== Danio rerio itih3a.1, Inter-alpha-trypsin inhibitor heavy chain H3 ==

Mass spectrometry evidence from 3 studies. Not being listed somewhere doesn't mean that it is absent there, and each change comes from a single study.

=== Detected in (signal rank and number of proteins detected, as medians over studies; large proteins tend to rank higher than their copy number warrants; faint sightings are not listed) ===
  liver: no. 1700 of 5200 (1 study)
  sperm: no. 2700 of 4700 (1 study)

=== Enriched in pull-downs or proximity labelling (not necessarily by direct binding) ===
  fully decellularized vs native whole ventricles — ventricles of adult zebrafish hearts — quantified only in fully decellularized (n=3)
  half-decellularized vs native whole ventricles — ventricles of adult zebrafish hearts — quantified only in half decellularized (n=3)